Title: FOXK1 overexpression in mouse CD4+ T cells after 48 hours of CD3/CD28 activation (rows 1–283 of 567)

Primary mouse CD4+ T cells were transduced with a Foxk1-expressing vector or an empty vector and then activated through CD3 and CD28 for 48 hours. Whole-cell proteomes of the two groups were then compared. FOXK1 is a forkhead transcription factor that has been associated with promoting glycolytic metabolism.

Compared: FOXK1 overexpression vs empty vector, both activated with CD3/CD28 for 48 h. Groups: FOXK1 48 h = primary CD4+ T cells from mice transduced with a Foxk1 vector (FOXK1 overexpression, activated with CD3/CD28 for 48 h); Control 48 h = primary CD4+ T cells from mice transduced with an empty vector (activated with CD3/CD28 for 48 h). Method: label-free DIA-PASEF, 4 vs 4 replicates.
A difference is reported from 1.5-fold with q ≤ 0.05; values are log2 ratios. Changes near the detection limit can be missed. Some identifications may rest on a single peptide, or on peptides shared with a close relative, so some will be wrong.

Of 7898 proteins compared, 252 were higher and 315 lower in “FOXK1 48 h” than in “Control 48 h”.

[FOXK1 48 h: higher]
Gene	Log2 ratio	Consistent replicates
Foxk1	+4.3	4/4
Stra6	+3.4	4/4
Stbd1	+2.4	4/4
Ahi1	+2.4	3/3
Ptprk	+2.0	4/4
Gldc	+1.9	4/4
Sdcbp2	+1.8	4/4
Nmes1	+1.7	4/4
Chchd10	+1.7	4/4
Zbp1	+1.7	4/4
Pak6	+1.6	4/4
Cemip2	+1.6	4/4
Siglec5	+1.6	4/4
Gstt1	+1.5	4/4
Ces2c	+1.5	4/4
Cyria	+1.5	4/4
Angptl2	+1.5	4/4
Crabp2	+1.5	4/4
Slc39a4	+1.5	4/4
Plxnd1	+1.5	4/4
Afap1	+1.5	4/4
Cth	+1.4	4/4
Ifit1	+1.4	4/4
Hbegf	+1.4	4/4
Pdcd1lg2	+1.3	4/4
Spred1	+1.3	4/4
Tusc1	+1.3	4/4
Atp1b1	+1.3	4/4
Ptpn5	+1.2	4/4
Ebi3	+1.2	4/4
Cd80	+1.2	4/4
Ermard	+1.2	3/3
Ttc39c	+1.2	4/4
Synpo	+1.2	4/4
Myo10	+1.2	4/4
Gas2l3	+1.2	4/4
Susd3	+1.2	4/4
Nedd9	+1.2	4/4
Il4	+1.2	4/4
Jun	+1.1	4/4
Sall2	+1.1	4/4
Cd70	+1.1	4/4
Slc37a2	+1.1	4/4
Nqo1	+1.1	4/4
Cobll1	+1.1	4/4
Sla2	+1.1	4/4
Mpp1	+1.1	4/4
Marcks	+1.0	4/4
Fbxw4	+1.0	3/3
Ttyh3	+1.0	4/4
Tecpr2	+1.0	3/3
E2f8	+1.0	4/4
Fam221a	+1.0	4/4
Inpp5e	+1.0	3/3
Zbtb7b	+1.0	4/4
Ptpn12	+1.0	4/4
Zfp729a	+1.0	4/4
Gpr183	+1.0	4/4
Stau2	+1.0	4/4
Cyba	+1.0	4/4
Ca13	+1.0	4/4
Scin	+1.0	4/4
Asph	+1.0	4/4
Cfap418	+1.0	4/4
Stk25	+1.0	4/4
Esrra	+1.0	4/4
Smad3	+1.0	4/4
Mtmr14	+1.0	4/4
Ctsz	+1.0	4/4
Mapkbp1	+1.0	4/4
Il5	+0.9	4/4
Tpgs1	+0.9	4/4
Igf2bp2	+0.9	2/2
Csf2	+0.9	4/4
Prag1	+0.9	2/2
Plpp1	+0.9	4/4
Exoc6b	+0.9	4/4
Ifng	+0.9	4/4
Fbxl19	+0.9	4/4
Papss2	+0.9	4/4
Znf703	+0.9	4/4
Tnfrsf4	+0.9	4/4
Tent5a	+0.9	4/4
Rab11fip4	+0.9	4/4
Pgk2	+0.9	4/4
Wdr13	+0.9	4/4
Lrrc58	+0.9	4/4
Ca2	+0.9	4/4
Chst11	+0.9	4/4
Cpeb4	+0.9	4/4
Pten	+0.9	4/4
Ikzf4	+0.9	4/4
Znf219	+0.9	4/4
Fam110a	+0.9	4/4
Gpat3	+0.9	4/4
Dusp19	+0.9	4/4
Serpinb1a	+0.9	4/4
Vav2	+0.9	4/4
2410002F23Rik	+0.9	4/4
Fam120c	+0.9	4/4
Tnfrsf10b	+0.9	4/4
Stk40	+0.9	4/4
Fgr	+0.9	4/4
Tnik	+0.8	4/4
Donson	+0.8	4/4
Smurf2	+0.8	4/4
Plekha3	+0.8	4/4
Ltb	+0.8	4/4
Gnaq	+0.8	4/4
Dnmbp	+0.8	3/3
Slc37a1	+0.8	4/4
Znf410	+0.8	4/4
Plin2	+0.8	4/4
Xndc1	+0.8	2/2
Fbxo46	+0.8	4/4
Slc39a8	+0.8	3/3
Rps6kb2	+0.8	4/4
Slfn1	+0.8	4/4
Tnfrsf18	+0.8	4/4
Maged2	+0.8	4/4
Elmo2	+0.8	4/4
Lyst	+0.8	4/4
Galnt3	+0.8	4/4
Lmbrd2	+0.8	4/4
Pfn2	+0.8	4/4
Tgfbr1	+0.8	4/4
Cask	+0.8	3/3
Pear1	+0.8	4/4
Tmem163	+0.8	4/4
Nek1	+0.8	4/4
Spint2	+0.8	4/4
Epsti1	+0.8	4/4
Nudt22	+0.8	4/4
Thap4	+0.8	4/4
Bmpr2	+0.8	4/4
Mindy2	+0.8	4/4
Snx16	+0.8	4/4

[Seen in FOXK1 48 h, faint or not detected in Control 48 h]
Gene name	Replicates detected
Trim23	4/4
F2rl2	4/4
Zfp160	4/4
Haghl	4/4
Lrrc42	4/4
Rundc3b	4/4
Tmem176b	4/4
Als2cl	4/4

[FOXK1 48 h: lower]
Gene name	Log2 ratio	Consistent replicates
Ccl9	-2.7	4/4
Spp1	-2.0	4/4
Csta2	-1.9	3/3
Cox7c	-1.9	4/4
Ccl4	-1.8	4/4
Lsm3	-1.7	4/4
Gzme	-1.7	4/4
Gem	-1.7	4/4
St8sia1	-1.6	4/4
Gzmd	-1.6	4/4
Napsa	-1.6	4/4
Ccl3	-1.6	4/4
H2-Ab1	-1.5	4/4
Lgals3	-1.5	4/4
Acot13	-1.5	4/4
Tnip3	-1.5	4/4
Slc43a3	-1.5	4/4
Xcl1	-1.4	4/4
Mrpl12	-1.4	4/4
Lilrb4a	-1.4	4/4
H2-DMb1	-1.4	3/3
Prxl2a	-1.4	4/4
St8sia4	-1.4	2/2
Mtatp8	-1.4	4/4
Ccl5	-1.4	2/2
Srgn	-1.3	3/3
Igf2	-1.3	4/4
Sh3bp5l	-1.2	2/2
Gas2	-1.2	2/2
Tmem258	-1.2	4/4
Ska2	-1.2	3/3
Gzma	-1.2	4/4
Serpinb6b	-1.2	4/4
Itgb3bp	-1.2	3/3
Ccdc117	-1.2	4/4
Taf1d	-1.2	4/4
Col3a1	-1.2	4/4
Uchl1	-1.2	4/4
Tcf3	-1.2	4/4
S100a6	-1.2	4/4
Sun2	-1.2	4/4
Plekhg2	-1.1	2/2
Cox19	-1.1	4/4
Fxn	-1.1	4/4
Man2a2	-1.1	4/4
Pfdn1	-1.1	4/4
Yipf3	-1.1	4/4
Ms4a4b	-1.1	4/4
Cox7b	-1.1	4/4
Ndufa3	-1.1	3/3
Jmjd7	-1.1	2/2
Sfxn3	-1.1	4/4
Myo1e	-1.1	4/4
Hsd17b11	-1.1	4/4
Jaml	-1.1	4/4
Nenf	-1.1	4/4
Mettl7a1	-1.1	4/4
Plac8	-1.1	4/4
Rilpl2	-1.1	4/4
Tmsb10	-1.1	4/4
Cd83	-1.1	4/4
Ctss	-1.1	4/4
Cstdc4	-1.1	3/3
Lmna	-1.1	4/4
Cox5b	-1.1	4/4
Havcr2	-1.1	4/4
Jarid2	-1.0	4/4
Sord	-1.0	4/4
Irs2	-1.0	4/4
Dad1	-1.0	4/4
Sec61g	-1.0	4/4
Lama5	-1.0	4/4
Rplp2	-1.0	4/4
Calcoco1	-1.0	4/4
Ifi35	-1.0	4/4
Cd69	-1.0	4/4
Coa3	-1.0	4/4
Macroh2a1	-1.0	4/4
S100a13	-1.0	4/4
Lgals3bp	-1.0	4/4
Smim20	-1.0	4/4
Aldh2	-1.0	4/4
Bcl2a1b	-0.9	3/3
Arln	-0.9	4/4
Rab6b	-0.9	4/4
Icam2	-0.9	4/4
Gimap6	-0.9	4/4
Mrfap1	-0.9	4/4
Uqcrh	-0.9	4/4
Crtam	-0.9	4/4
Nadk2	-0.9	4/4
Lpxn	-0.9	4/4
Gatm	-0.9	3/3
Tbrg1	-0.9	4/4
Morf4l1	-0.9	4/4
Uevld	-0.9	4/4
Slc25a4	-0.9	4/4
Mrpl18	-0.9	4/4
Cox7a2	-0.9	4/4
Znrf2	-0.9	4/4
Apoa1	-0.9	4/4
Cox5a	-0.9	4/4
Crcp	-0.9	4/4
Hmox1	-0.9	4/4
Lcat	-0.9	4/4
Lyrm2	-0.9	4/4
Cript	-0.9	3/3
Slc25a30	-0.9	4/4
Cmc1	-0.9	4/4
Eny2	-0.9	4/4
Pecr	-0.9	4/4
Gimap5	-0.9	4/4
Ptma	-0.9	4/4
Cnrip1	-0.9	3/3
Prodh	-0.9	4/4
Malsu1	-0.9	4/4
Ttr	-0.9	4/4
Plaat3	-0.9	4/4
Txn2	-0.9	4/4
Apool	-0.9	4/4
Stmn2	-0.9	4/4
H2-M3	-0.9	4/4
Bcl7b	-0.9	4/4
Atpsckmt	-0.9	4/4
Cox4i1	-0.8	4/4
Fastkd3	-0.8	2/2
Znrd2	-0.8	4/4
Vcl	-0.8	4/4
Rab3d	-0.8	4/4
Ndufb8	-0.8	4/4
Bet1l	-0.8	4/4
Gzmb	-0.8	4/4
Mfge8	-0.8	4/4
Scp2	-0.8	4/4
Apoh	-0.8	4/4
Ndufa4	-0.8	4/4
Jund	-0.8	4/4
Polr2d	-0.8	4/4

Effector chemokines (CCL3, CCL4, CCL5, XCL1) and granzymes D and E are lower with FOXK1, as are the small respiratory-chain subunits Cox7c and ATP synthase subunit 8. The retinoid-handling proteins Stra6 and Crabp2 rise. Mouse T cells do not normally make MHC class II, so the decreases in H2-Ab1 and H2-DMb1 may reflect a minor population of antigen-presenting cells in the cultures rather than the T cells themselves.